**PHD2 and GSTP1 double knockout versus control guide in human HT29 colorectal cancer cells [1-393 of 1574]**

HT29 colorectal cancer cells lacking both PHD2 (EGLN1) and GSTP1 were compared with cells carrying a non-targeting CRISPR guide. Loss of PHD2, the main HIF prolyl hydroxylase, stabilises HIF-1α and turns on hypoxia genes. Loss of GSTP1 weakens glutathione-dependent detoxification. Together the two losses are proposed to mimic the cytotoxic action of the drug Molidustat, which inhibits both.

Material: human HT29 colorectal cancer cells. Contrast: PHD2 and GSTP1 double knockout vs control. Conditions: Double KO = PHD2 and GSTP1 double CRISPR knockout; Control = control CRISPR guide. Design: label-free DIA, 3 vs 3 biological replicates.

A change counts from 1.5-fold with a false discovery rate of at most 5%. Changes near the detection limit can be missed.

Of 7408 proteins compared, 821 were higher and 753 lower in “Double KO” than in “Control”.

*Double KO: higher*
gene,protein,fold,same_direction_in
LCN2,Neutrophil gelatinase-associated lipocalin,13-fold,3/3
FTH1,Ferritin heavy chain,10-fold,3/3
GDF15,Growth/differentiation factor 15,9.4-fold,3/3
BNIP3L,BCL2/adenovirus E1B 19 kDa protein-interacting protein 3-like,6.8-fold,3/3
SERPINE1,Plasminogen activator inhibitor 1,6.6-fold,3/3
NDRG1,Protein NDRG1,6.6-fold,3/3
TACSTD2,Tumor-associated calcium signal transducer 2,6.6-fold,3/3
TNFRSF6B,Tumor necrosis factor receptor superfamily member 6B,5.9-fold,3/3
ATF3,Cyclic AMP-dependent transcription factor ATF-3,5.7-fold,3/3
CDKN1A,Cyclin-dependent kinase inhibitor 1,5.5-fold,3/3
PLIN2,Perilipin-2,5.3-fold,3/3
FTL,Ferritin light chain,5.3-fold,3/3
CPA4,Carboxypeptidase A4,5.2-fold,3/3
TP53I3,Quinone oxidoreductase PIG3,5.1-fold,3/3
IDUA,Alpha-L-iduronidase,4.7-fold,3/3
KLK6,Kallikrein-6,4.7-fold,3/3
KLK10,Kallikrein-10,4.7-fold,3/3
NT5E,5'-nucleotidase,4.6-fold,3/3
PDK1,"[Pyruvate dehydrogenase (acetyl-transferring)] kinase isozyme 1, mitochondrial",4.5-fold,3/3
SEMA3B,Semaphorin-3B,4.4-fold,3/3
LTBP3,Latent-transforming growth factor beta-binding protein 3,4.2-fold,3/3
CALB2,Calretinin,4.2-fold,3/3
ALDOC,Fructose-bisphosphate aldolase C,4.1-fold,3/3
SERPINE2,Glia-derived nexin,4.1-fold,3/3
P4HA1,Prolyl 4-hydroxylase subunit alpha-1,4-fold,3/3
LAMB3,Laminin subunit beta-3,4-fold,3/3
GPX1,Glutathione peroxidase 1,3.9-fold,3/3
SLFN5,Schlafen family member 5,3.9-fold,3/3
FHL1,Four and a half LIM domains protein 1,3.8-fold,3/3
GM2A,Ganglioside GM2 activator,3.8-fold,3/3
PLOD2,"Procollagen-lysine,2-oxoglutarate 5-dioxygenase 2",3.8-fold,3/3
PGGHG,Protein-glucosylgalactosylhydroxylysine glucosidase,3.8-fold,3/3
SARG,Specifically androgen-regulated gene protein,3.7-fold,3/3
UNC5B,Netrin receptor UNC5B,3.7-fold,3/3
FUCA1,Tissue alpha-L-fucosidase,3.7-fold,3/3
LAMB2,Laminin subunit beta-2,3.7-fold,3/3
LAMA5,Laminin subunit alpha-5,3.7-fold,3/3
TMEM59,Transmembrane protein 59,3.7-fold,3/3
PCDHGB4,Protocadherin gamma-B4,3.6-fold,3/3
FAS,Tumor necrosis factor receptor superfamily member 6,3.6-fold,3/3
OASL,2'-5'-oligoadenylate synthase-like protein,3.6-fold,3/3
SCARB2,Lysosome membrane protein 2,3.5-fold,3/3
UPP1,Uridine phosphorylase 1,3.5-fold,3/3
SERINC5,Serine incorporator 5,3.5-fold,3/3
HGFAC,Hepatocyte growth factor activator serine protease,3.5-fold,3/3
PCK2,"Phosphoenolpyruvate carboxykinase [GTP], mitochondrial",3.4-fold,3/3
LAMC2,Laminin subunit gamma-2,3.4-fold,3/3
P2RX4,P2X purinoceptor 4,3.4-fold,3/3
H1-0,Histone H1.0,3.4-fold,3/3
DPP4,Dipeptidyl peptidase 4,3.3-fold,3/3
KRT7,"Keratin, type II cytoskeletal 7",3.2-fold,3/3
CLIC3,Chloride intracellular channel protein 3,3.2-fold,3/3
ITGA2,Integrin alpha-2,3.2-fold,3/3
PSAP,Prosaposin,3.2-fold,3/3
HOXB9,Homeobox protein Hox-B9,3.2-fold,3/3
BLVRB,Flavin reductase (NADPH),3.1-fold,3/3
HKDC1,Hexokinase HKDC1,3.1-fold,3/3
DNASE2,Deoxyribonuclease-2-alpha,3.1-fold,3/3
SQOR,"Sulfide:quinone oxidoreductase, mitochondrial",3.1-fold,3/3
SLC7A11,Cystine/glutamate transporter,3.1-fold,3/3
CTBS,Di-N-acetylchitobiase,3-fold,3/3
ZNF367,Zinc finger protein 367,3-fold,3/3
ULBP2,UL16-binding protein 2,3-fold,3/3
SERPINB5,Serpin B5,3-fold,3/3
FBXO2,F-box only protein 2,3-fold,3/3
IRS2,Insulin receptor substrate 2,3-fold,3/3
OPLAH,5-oxoprolinase,3-fold,3/3
ASS1,Argininosuccinate synthase,3-fold,3/3
JUN,Transcription factor Jun,3-fold,3/3
SNCG,Gamma-synuclein,3-fold,3/3
MAPK8IP3,C-Jun-amino-terminal kinase-interacting protein 3,3-fold,3/3
ISYNA1,Inositol-3-phosphate synthase 1,3-fold,3/3
ISG20,Interferon-stimulated gene 20 kDa protein,2.9-fold,3/3
PLD3,5'-3' exonuclease PLD3,2.9-fold,3/3
ASNS,Asparagine synthetase [glutamine-hydrolyzing],2.9-fold,3/3
PCDH1,Protocadherin-1,2.9-fold,3/3
TM7SF2,Delta(14)-sterol reductase TM7SF2,2.9-fold,3/3
CLGN,Calmegin,2.9-fold,3/3
PNPLA2,Patatin-like phospholipase domain-containing protein 2,2.9-fold,3/3
SDC4,Syndecan-4,2.8-fold,3/3
SYNE3,Nesprin-3,2.8-fold,3/3
SEPHS2,"Selenide, water dikinase 2",2.8-fold,3/3
ABCD1,ATP-binding cassette sub-family D member 1,2.8-fold,3/3
S100A6,Protein S100-A6,2.8-fold,3/3
LAMA3,Laminin subunit alpha-3,2.8-fold,3/3
SFN,14-3-3 protein sigma,2.7-fold,3/3
ACY1,Aminoacylase-1,2.7-fold,3/3
BCAM,Basal cell adhesion molecule,2.7-fold,3/3
MSLN,Mesothelin,2.7-fold,3/3
PLBD2,Putative phospholipase B-like 2,2.7-fold,3/3
ABHD5,1-acylglycerol-3-phosphate O-acyltransferase ABHD5,2.7-fold,3/3
CREG1,Protein CREG1,2.7-fold,3/3
GLB1,Beta-galactosidase,2.7-fold,3/3
S100A11,Protein S100-A11,2.7-fold,3/3
IMUP,Immortalization up-regulated protein,2.7-fold,3/3
TNFSF9,Tumor necrosis factor ligand superfamily member 9,2.7-fold,3/3
ENO2,Gamma-enolase,2.6-fold,3/3
ETS1,Protein C-ets-1,2.6-fold,3/3
CTH,Cystathionine gamma-lyase,2.6-fold,3/3
TPP1,Tripeptidyl-peptidase 1,2.6-fold,3/3
HINT2,Adenosine 5'-monophosphoramidase HINT2,2.6-fold,3/3
AHNAK2,Protein AHNAK2,2.6-fold,3/3
HEXA,Beta-hexosaminidase subunit alpha,2.6-fold,3/3
PLAU,Urokinase-type plasminogen activator,2.6-fold,3/3
MFGE8,Lactadherin,2.6-fold,3/3
LGMN,Legumain,2.6-fold,3/3
ALDH2,"Aldehyde dehydrogenase, mitochondrial",2.6-fold,3/3
NIBAN1,Protein Niban 1,2.6-fold,3/3
RBP1,Retinol-binding protein 1,2.6-fold,3/3
ABCC3,ATP-binding cassette sub-family C member 3,2.5-fold,3/3
TNFRSF10B,Tumor necrosis factor receptor superfamily member 10B,2.5-fold,3/3
MAN2B1,Lysosomal alpha-mannosidase,2.5-fold,3/3
GNS,N-acetylglucosamine-6-sulfatase,2.5-fold,3/3
HSPG2,Basement membrane-specific heparan sulfate proteoglycan core protein,2.5-fold,3/3
AK4,"Adenylate kinase 4, mitochondrial",2.5-fold,3/3
TYMP,Thymidine phosphorylase,2.5-fold,3/3
PYGB,"Glycogen phosphorylase, brain form",2.5-fold,3/3
FAM162A,Protein FAM162A,2.5-fold,3/3
TMC4,Voltage-gated chloride channel TMC4,2.5-fold,3/3
LETMD1,LETM1 domain-containing protein 1,2.5-fold,3/3
PDCD4,Programmed cell death protein 4,2.5-fold,3/3
LRP10,Low-density lipoprotein receptor-related protein 10,2.5-fold,3/3
LGALS3BP,Galectin-3-binding protein,2.5-fold,3/3
RBCK1,RanBP-type and C3HC4-type zinc finger-containing protein 1,2.5-fold,3/3
LRATD2,Protein LRATD2,2.5-fold,3/3
SUSD2,Sushi domain-containing protein 2,2.5-fold,3/3
SLC39A4,Zinc transporter ZIP4,2.5-fold,3/3
ENPP4,Bis(5'-adenosyl)-triphosphatase ENPP4,2.5-fold,3/3
IAH1,Isoamyl acetate-hydrolyzing esterase 1 homolog,2.5-fold,3/3
ACADVL,"Very long-chain specific acyl-CoA dehydrogenase, mitochondrial",2.4-fold,3/3
LIPA,Lysosomal acid lipase/cholesteryl ester hydrolase,2.4-fold,3/3
PURB,Transcriptional regulator protein Pur-beta,2.4-fold,3/3
S100A14,Protein S100-A14,2.4-fold,3/3
CCND1,G1/S-specific cyclin-D1,2.4-fold,3/3
TINAGL1,Tubulointerstitial nephritis antigen-like,2.4-fold,3/3
CTSD,Cathepsin D,2.4-fold,3/3
ASAH1,Acid ceramidase,2.4-fold,3/3
PRNP,Major prion protein,2.4-fold,3/3
GBE1,"1,4-alpha-glucan-branching enzyme",2.4-fold,3/3
SLC17A5,Sialin,2.4-fold,3/3
H6PD,GDH/6PGL endoplasmic bifunctional protein,2.4-fold,3/3
LYRM1,LYR motif-containing protein 1,2.4-fold,3/3
DHRS2,"Dehydrogenase/reductase SDR family member 2, mitochondrial",2.4-fold,3/3
NIPSNAP3A,Protein NipSnap homolog 3A,2.4-fold,3/3
FDXR,"NADPH:adrenodoxin oxidoreductase, mitochondrial",2.4-fold,3/3
SERPINB8,Serpin B8,2.4-fold,3/3
SULT1A3/SULT1A4,Sulfotransferase 1A3,2.4-fold,3/3
MAP2,Microtubule-associated protein 2,2.4-fold,3/3
CD109,CD109 antigen,2.4-fold,3/3
C11orf54,Ester hydrolase C11orf54,2.4-fold,3/3
GAA,Lysosomal alpha-glucosidase,2.3-fold,3/3
GTPBP2,GTP-binding protein 2,2.3-fold,3/3
ITGA3,Integrin alpha-3,2.3-fold,3/3
DDB2,DNA damage-binding protein 2,2.3-fold,3/3
CNNM4,Metal transporter CNNM4,2.3-fold,3/3
OPTN,Optineurin,2.3-fold,3/3
GBA1,Lysosomal acid glucosylceramidase,2.3-fold,3/3
GDPGP1,GDP-D-glucose phosphorylase 1,2.3-fold,3/3
MPI,Mannose-6-phosphate isomerase,2.3-fold,3/3
SEC14L2,SEC14-like protein 2,2.3-fold,3/3
TMCC1,Transmembrane and coiled-coil domains protein 1,2.3-fold,3/3
AKR1B1,Aldo-keto reductase family 1 member B1,2.3-fold,3/3
RNASET2,Ribonuclease T2,2.3-fold,3/3
ALCAM,CD166 antigen,2.3-fold,3/3
GPRC5A,Retinoic acid-induced protein 3,2.3-fold,3/3
CBR3,Carbonyl reductase [NADPH] 3,2.3-fold,3/3
PHLDA3,Pleckstrin homology-like domain family A member 3,2.3-fold,3/3
FHIT,Bis(5'-adenosyl)-triphosphatase,2.3-fold,3/3
ARFGAP3,ADP-ribosylation factor GTPase-activating protein 3,2.3-fold,3/3
RNF170,E3 ubiquitin-protein ligase RNF170,2.3-fold,3/3

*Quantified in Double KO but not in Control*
symbol,name,replicates_detected
ABLIM2,Actin-binding LIM protein 2,3/3
HYI,Putative hydroxypyruvate isomerase,3/3
CEACAM1,Cell adhesion molecule CEACAM1,3/3
COL17A1,Collagen alpha-1(XVII) chain,3/3
ANGPTL4,Angiopoietin-related protein 4,3/3

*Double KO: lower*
gene,protein,fold,same_direction_in
EGLN1,Egl nine homolog 1,6.8-fold,3/3
HMGN2,Non-histone chromosomal protein HMG-17,5.3-fold,3/3
TYMS,Thymidylate synthase,4.9-fold,3/3
HMGCS1,"Hydroxymethylglutaryl-CoA synthase, cytoplasmic",4.7-fold,3/3
HMGN3,High mobility group nucleosome-binding domain-containing protein 3,4.6-fold,3/3
TROAP,Tastin,4.3-fold,2/2
PLK1,Serine/threonine-protein kinase PLK1,4.2-fold,3/3
CCNB1,G2/mitotic-specific cyclin-B1,3.9-fold,3/3
ATAD5,ATPase family AAA domain-containing protein 5,3.9-fold,3/3
SKP2,S-phase kinase-associated protein 2,3.9-fold,3/3
GTSE1,G2 and S phase-expressed protein 1,3.9-fold,3/3
UBE2T,Ubiquitin-conjugating enzyme E2 T,3.9-fold,3/3
SAPCD2,Suppressor APC domain-containing protein 2,3.7-fold,3/3
SPAG5,Sperm-associated antigen 5,3.6-fold,3/3
MTBP,Mdm2-binding protein,3.6-fold,3/3
LRR1,Leucine-rich repeat protein 1,3.5-fold,3/3
FDFT1,Squalene synthase,3.5-fold,3/3
RRM1,Ribonucleoside-diphosphate reductase large subunit,3.4-fold,3/3
CIBAR1,CBY1-interacting BAR domain-containing protein 1,3.4-fold,3/3
SLC1A3,Excitatory amino acid transporter 1,3.4-fold,3/3
CYP51A1,Lanosterol 14-alpha demethylase,3.3-fold,3/3
PCLAF,PCNA-associated factor,3.3-fold,3/3
AURKA,Aurora kinase A,3.3-fold,3/3
TTC12,Tetratricopeptide repeat protein 12,3.3-fold,3/3
CHEK1,Serine/threonine-protein kinase Chk1,3.3-fold,3/3
FANCG,Fanconi anemia group G protein,3.3-fold,3/3
ESPL1,Separin,3.3-fold,3/3
FANCA,Fanconi anemia group A protein,3.2-fold,3/3
HMGCR,3-hydroxy-3-methylglutaryl-coenzyme A reductase,3.2-fold,3/3
SOX4,Transcription factor SOX-4,3.2-fold,2/2
FAM83D,Protein FAM83D,3.2-fold,3/3
TTK,Dual specificity protein kinase TTK,3.2-fold,3/3
TMA7,Translation machinery-associated protein 7,3.1-fold,3/3
NUF2,Kinetochore protein Nuf2,3.1-fold,3/3
HMGN1,Non-histone chromosomal protein HMG-14,3.1-fold,3/3
KPNA2,Importin subunit alpha-1,3.1-fold,3/3
KIF22,Kinesin-like protein KIF22,3.1-fold,3/3
PIMREG,Protein PIMREG,3.1-fold,3/3
RAD54B,DNA repair and recombination protein RAD54B,3.1-fold,3/3
GMNN,Geminin,3.1-fold,3/3
MIS18A,Protein Mis18-alpha,3.1-fold,3/3
PTTG1,Securin,3.1-fold,3/3
RAD51AP1,RAD51-associated protein 1,3.1-fold,3/3
SERF2,Small EDRK-rich factor 2,3-fold,3/3
IVNS1ABP,Influenza virus NS1A-binding protein,3-fold,3/3
HELLS,Lymphoid-specific helicase,3-fold,3/3
CDC20,Cell division cycle protein 20 homolog,3-fold,3/3
CKS2,Cyclin-dependent kinases regulatory subunit 2,3-fold,3/3
TPX2,Targeting protein for Xklp2,3-fold,3/3
PRR11,Proline-rich protein 11,3-fold,3/3
EXO1,Exonuclease 1,2.9-fold,2/2
NEK3,Serine/threonine-protein kinase Nek3,2.9-fold,3/3
RECQL4,ATP-dependent DNA helicase Q4,2.9-fold,3/3
OIP5,Protein Mis18-beta,2.9-fold,3/3
DLGAP5,Disks large-associated protein 5,2.9-fold,3/3
RNF168,E3 ubiquitin-protein ligase RNF168,2.9-fold,2/2
ESCO2,N-acetyltransferase ESCO2,2.9-fold,3/3
KIF2C,Kinesin-like protein KIF2C,2.9-fold,3/3
CHAF1A,Chromatin assembly factor 1 subunit A,2.8-fold,3/3
KIF20A,Kinesin-like protein KIF20A,2.8-fold,3/3
NMU,Neuromedin-U,2.8-fold,3/3
MCM10,Protein MCM10 homolog,2.8-fold,3/3
PBK,Lymphokine-activated killer T-cell-originated protein kinase,2.8-fold,3/3
FANCD2,Fanconi anemia group D2 protein,2.8-fold,3/3
SKA3,Spindle and kinetochore-associated protein 3,2.8-fold,3/3
MKI67,Proliferation marker protein Ki-67,2.8-fold,3/3
PTMA,Prothymosin alpha,2.8-fold,3/3
BUB1,Mitotic checkpoint serine/threonine-protein kinase BUB1,2.7-fold,3/3
FIRRM,FIGNL1-interacting regulator of recombination and mitosis,2.7-fold,3/3
DNMT1,DNA (cytosine-5)-methyltransferase 1,2.7-fold,3/3
MCM6,DNA replication licensing factor MCM6,2.7-fold,3/3
AURKB,Aurora kinase B,2.7-fold,3/3
ODC1,Ornithine decarboxylase,2.7-fold,3/3
MCM7,DNA replication licensing factor MCM7,2.7-fold,3/3
CBX2,Chromobox protein homolog 2,2.7-fold,3/3
MCM4,DNA replication licensing factor MCM4,2.7-fold,3/3
MCM5,DNA replication licensing factor MCM5,2.7-fold,3/3
UHRF1,E3 ubiquitin-protein ligase UHRF1,2.7-fold,3/3
DUT,"Deoxyuridine 5'-triphosphate nucleotidohydrolase, mitochondrial",2.7-fold,3/3
CDC25B,M-phase inducer phosphatase 2,2.7-fold,3/3
MCM2,DNA replication licensing factor MCM2,2.6-fold,3/3
CCNA2,Cyclin-A2,2.6-fold,3/3
PPP2R1B,Serine/threonine-protein phosphatase 2A 65 kDa regulatory subunit A beta isoform,2.6-fold,3/3
KNL1,Outer kinetochore KNL1 complex subunit KNL1,2.6-fold,3/3
LIG1,DNA ligase 1,2.6-fold,3/3
POLA1,DNA polymerase alpha catalytic subunit,2.6-fold,3/3
ZNF217,Zinc finger protein 217,2.6-fold,3/3
CDCA2,Cell division cycle-associated protein 2,2.6-fold,3/3
TSR3,18S rRNA aminocarboxypropyltransferase,2.6-fold,3/3
ZWINT,Outer kinetochore KNL1 complex subunit ZWINT,2.6-fold,3/3
SKA1,SKA complex subunit 1,2.6-fold,3/3
POLA2,DNA polymerase alpha subunit B,2.6-fold,3/3
CEP55,Centrosomal protein of 55 kDa,2.6-fold,3/3
PRIM1,DNA primase small subunit,2.6-fold,3/3
NCAPH,Condensin complex subunit 2,2.6-fold,3/3
BAZ1A,Bromodomain adjacent to zinc finger domain protein 1A,2.6-fold,3/3
BUB1B,Mitotic checkpoint serine/threonine-protein kinase BUB1 beta,2.5-fold,3/3
BIRC5,Baculoviral IAP repeat-containing protein 5,2.5-fold,3/3
MAD2L1,Mitotic spindle assembly checkpoint protein MAD2A,2.5-fold,3/3
ATAD2,ATPase family AAA domain-containing protein 2,2.5-fold,3/3
GINS1,DNA replication complex GINS protein PSF1,2.5-fold,3/3
NDC80,Kinetochore protein NDC80 homolog,2.5-fold,3/3
DNAJC15,DnaJ homolog subfamily C member 15,2.5-fold,3/3
ERCC6L,DNA excision repair protein ERCC-6-like,2.5-fold,3/3
CORO1A,Coronin-1A,2.5-fold,3/3
MELK,Maternal embryonic leucine zipper kinase,2.5-fold,3/3
MCM3,DNA replication licensing factor MCM3,2.5-fold,3/3
FANCI,Fanconi anemia group I protein,2.5-fold,3/3
CCNB2,G2/mitotic-specific cyclin-B2,2.5-fold,3/3
KNSTRN,Small kinetochore-associated protein,2.5-fold,3/3
CENPM,Centromere protein M,2.5-fold,3/3
SPC25,Kinetochore protein Spc25,2.5-fold,3/3
DDX12P,Putative ATP-dependent DNA helicase DDX12,2.5-fold,3/3
CENPX,Centromere protein X,2.5-fold,2/2
RAD18,E3 ubiquitin-protein ligase RAD18,2.5-fold,3/3
PRIM2,DNA primase large subunit,2.5-fold,3/3
FAR1,Fatty acyl-CoA reductase 1,2.5-fold,3/3
SPC24,Kinetochore protein Spc24,2.4-fold,3/3
WDR54,WD repeat-containing protein 54,2.4-fold,3/3
CDCA8,Borealin,2.4-fold,3/3
PHF20,PHD finger protein 20,2.4-fold,2/2
BRIP1,Fanconi anemia group J protein,2.4-fold,3/3
TACC3,Transforming acidic coiled-coil-containing protein 3,2.4-fold,3/3
CEP131,Centrosomal protein of 131 kDa,2.4-fold,3/3
NCAPD2,Condensin complex subunit 1,2.4-fold,3/3
GINS4,DNA replication complex GINS protein SLD5,2.4-fold,3/3
ECT2,Protein ECT2,2.4-fold,3/3
GINS3,DNA replication complex GINS protein PSF3,2.4-fold,3/3
TONSL,Tonsoku-like protein,2.4-fold,3/3
KIFC1,Kinesin-like protein KIFC1,2.4-fold,3/3
SSNA1,Microtubule nucleation factor SSNA1,2.4-fold,3/3
CHAF1B,Chromatin assembly factor 1 subunit B,2.4-fold,3/3
CDCA7L,Cell division cycle-associated 7-like protein,2.4-fold,3/3
SHCBP1,SHC SH2 domain-binding protein 1,2.4-fold,3/3
UBE3D,E3 ubiquitin-protein ligase E3D,2.3-fold,3/3
ARHGAP29,Rho GTPase-activating protein 29,2.3-fold,3/3
RAD51,DNA repair protein RAD51 homolog 1,2.3-fold,3/3
ARHGAP11A,Rho GTPase-activating protein 11A,2.3-fold,3/3
BMI1,Polycomb complex protein BMI-1,2.3-fold,2/2
KIF11,Kinesin-like protein KIF11,2.3-fold,3/3
SCD,Stearoyl-CoA desaturase,2.3-fold,3/3
CDC6,Cell division control protein 6 homolog,2.3-fold,3/3
ANLN,Anillin,2.3-fold,3/3
PKN3,Serine/threonine-protein kinase N3,2.3-fold,3/3
KIF18B,Kinesin-like protein KIF18B,2.3-fold,2/2
CCDC85C,Coiled-coil domain-containing protein 85C,2.3-fold,3/3
FAIM,Fas apoptotic inhibitory molecule 1,2.3-fold,3/3
FPGS,"Folylpolyglutamate synthase, mitochondrial",2.3-fold,3/3
DCAF15,DDB1- and CUL4-associated factor 15,2.3-fold,2/2
XRCC3,DNA repair protein XRCC3,2.3-fold,3/3
KIF18A,Kinesin-like protein KIF18A,2.3-fold,3/3
POLE2,DNA polymerase epsilon subunit 2,2.3-fold,3/3
FLVCR1,Choline/ethanolamine transporter FLVCR1,2.3-fold,3/3
KIF23,Kinesin-like protein KIF23,2.3-fold,3/3
TEDC1,Tubulin epsilon and delta complex protein 1,2.3-fold,3/3
CDC25C,M-phase inducer phosphatase 3,2.3-fold,3/3
TNRC6A,Trinucleotide repeat-containing gene 6A protein,2.3-fold,3/3
RGS12,Regulator of G-protein signaling 12,2.3-fold,2/2
SLC5A6,Sodium-dependent multivitamin transporter,2.2-fold,3/3
PASK,PAS domain-containing serine/threonine-protein kinase,2.2-fold,3/3
INCENP,Inner centromere protein,2.2-fold,3/3
HECTD1,E3 ubiquitin-protein ligase HECTD1,2.2-fold,3/3
CEP135,Centrosomal protein of 135 kDa,2.2-fold,3/3
DNAJA1,DnaJ homolog subfamily A member 1,2.2-fold,3/3
CENPE,Centromere-associated protein E,2.2-fold,3/3
SQLE,Squalene monooxygenase,2.2-fold,3/3
TIMM17A,Mitochondrial import inner membrane translocase subunit Tim17-A,2.2-fold,3/3
TOP2A,DNA topoisomerase 2-alpha,2.2-fold,3/3
RIF1,Telomere-associated protein RIF1,2.2-fold,3/3
RACGAP1,Rac GTPase-activating protein 1,2.2-fold,3/3

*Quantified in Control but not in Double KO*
symbol,description,replicates_detected
E2F8,Transcription factor E2F8,3/3
TUBD1,Tubulin delta chain,3/3
BAHD1,Bromo adjacent homology domain-containing 1 protein,3/3
EGR1,Early growth response protein 1,3/3
RC3H2,Roquin-2,3/3
CEP128,Centrosomal protein of 128 kDa,3/3
RMI2,RecQ-mediated genome instability protein 2,3/3
SIVA1,Apoptosis regulatory protein Siva,3/3
DKK2,Dickkopf-related protein 2,3/3
ZNF100,Zinc finger protein 100,3/3
PSRC1,Proline/serine-rich coiled-coil protein 1,3/3
GCH1,GTP cyclohydrolase 1,3/3
TEDC2,Tubulin epsilon and delta complex protein 2,3/3
DYNC2I2,Cytoplasmic dynein 2 intermediate chain 2,3/3
FOXM1,Forkhead box protein M1,3/3
CENPO,Centromere protein O,3/3
PEG10,Retrotransposon-derived protein PEG10,3/3
NPAT,Protein NPAT,3/3
ZNHIT1,Zinc finger HIT domain-containing protein 1,3/3
CDKN3,Cyclin-dependent kinase inhibitor 3,3/3
ASPM,Abnormal spindle-like microcephaly-associated protein,3/3
ZNF124,Zinc finger protein 124,3/3
GAS2L3,GAS2-like protein 3,3/3
FANCE,Fanconi anemia group E protein,3/3
ZRANB3,DNA annealing helicase and endonuclease ZRANB3,3/3
ZFP1,Zinc finger protein 1 homolog,3/3
RBBP8,DNA endonuclease RBBP8,3/3
TP73,Tumor protein p73,3/3
SEMA6B,Semaphorin-6B,3/3
CYB561,Transmembrane ascorbate-dependent reductase CYB561,3/3
BMP4,Bone morphogenetic protein 4,3/3
ZNF552,Zinc finger protein 552,3/3
KBTBD7,Kelch repeat and BTB domain-containing protein 7,3/3
SGO2,Shugoshin 2,3/3
ZNF317,Zinc finger protein 317,3/3
RPGRIP1L,Protein fantom,3/3
ZNF670,Zinc finger protein 670,3/3
ZNF551,Zinc finger protein 551,3/3
FEM1A,Protein fem-1 homolog A,3/3
RNF6,E3 ubiquitin-protein ligase RNF6,3/3
SATB2,DNA-binding protein SATB2,3/3
WSB2,WD repeat and SOCS box-containing protein 2,3/3
ADGRA3,Adhesion G protein-coupled receptor A3,3/3
RAB11FIP2,Rab11 family-interacting protein 2,3/3
DBF4,Protein DBF4 homolog A,3/3
AKIP1,A-kinase-interacting protein 1,3/3
SCARA3,Scavenger receptor class A member 3,3/3
PPP1R13B,Apoptosis-stimulating of p53 protein 1,3/3

Hypoxia-inducible proteins (NDRG1, PDK1, P4HA1, ALDOC, BNIP3L, ANGPTL4) and iron-storage ferritins rise together with stress and growth-arrest markers such as GDF15, ATF3 and CDKN1A. On the falling side are mitotic and DNA-replication proteins (PLK1, CCNB1, AURKA, CHEK1, TYMS, RRM1) and cholesterol-synthesis enzymes (HMGCS1, HMGCR, FDFT1, CYP51A1), consistent with slowed proliferation. The double knockout is a separately derived edited line, so part of the difference could be specific to that line.